Phenolic compounds in young versus old leaves of pear (Pyrus communis)

Young and mature leaves were taken from pear trees in a germplasm collection and profiled by targeted positive-ion LC-MS/MS covering flavonol glycosides and hydroquinone. Leaf age changes phenolic composition, and pear leaves accumulate arbutin, a hydroquinone glucoside made by arbutin synthase.

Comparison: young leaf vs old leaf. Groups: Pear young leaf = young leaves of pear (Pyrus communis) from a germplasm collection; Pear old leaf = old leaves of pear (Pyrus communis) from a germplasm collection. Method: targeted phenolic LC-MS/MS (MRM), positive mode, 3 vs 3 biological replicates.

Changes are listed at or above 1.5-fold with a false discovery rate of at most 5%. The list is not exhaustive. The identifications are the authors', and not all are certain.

Of 10 compounds tested, 4 were higher and 2 lower in “Pear young leaf” than in “Pear old leaf”.

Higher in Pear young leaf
Hydroquinone: 4.4x, 3/3 agree; Kaempferol 3'-O-glucoside: 2.3x, 3/3 agree; Kaempferol 3'-O-rutinoside: 2.1x, 3/3 agree; Isorhamnetin 3'-O-rutinoside: 1.6x, 3/3 agree.

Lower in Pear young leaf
Quercetin 3'-O-glucoside: 2.9x, 3/3 agree; Isorhamnetin 3'-O-glucoside: 2.2x, 3/3 agree.

Hydroquinone is the largest difference and is higher in young leaves, matching the stronger arbutin accumulation reported for young pear leaves. The rutinosides of kaempferol and isorhamnetin are also higher in young leaves, whereas quercetin and isorhamnetin monoglucosides are higher in old ones.